Cricetulus griseus I79_002708 (Phosphoribosylformylglycinamidine synthase) [G3GY52]

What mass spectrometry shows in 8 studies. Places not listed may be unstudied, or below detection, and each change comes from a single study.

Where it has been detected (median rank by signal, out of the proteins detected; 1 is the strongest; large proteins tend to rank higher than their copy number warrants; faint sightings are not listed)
* CHO-K1 cells | rank 170 of 3700 (4 studies, 37 to 580)
* V79 cells | rank 280 of 2200 (1 study)
* CHO cells | rank 210 of 1100 (1 study)
* CHO-K1GS cells | rank 1200 of 4700 (1 study)

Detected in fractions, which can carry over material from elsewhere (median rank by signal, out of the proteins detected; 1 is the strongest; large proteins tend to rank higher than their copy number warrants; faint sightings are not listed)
* CHO cells, subcellular fractions pooled | rank 1100 of 4600 (1 study)

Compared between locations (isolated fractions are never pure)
* small extracellular vesicles vs soluble host cell protein, late death phase, in Cricetulus griseus CHO-K1 cells: quantified only in EV late death (n=2)